Title: Equus caballus Sorting nexin-17 (SNX17) [F6XSD1]

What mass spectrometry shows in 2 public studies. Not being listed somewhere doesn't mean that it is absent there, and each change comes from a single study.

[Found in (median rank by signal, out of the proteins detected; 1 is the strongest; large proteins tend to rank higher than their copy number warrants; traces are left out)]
- deep digital flexor tendon	rank 1800 of 3900 (1 study)
- superficial digital flexor tendon	rank 2200 of 4600 (1 study)
- common digital extensor tendon	rank 2100 of 3800 (1 study)
- articular cartilage	rank 1800 of 3000 (1 study)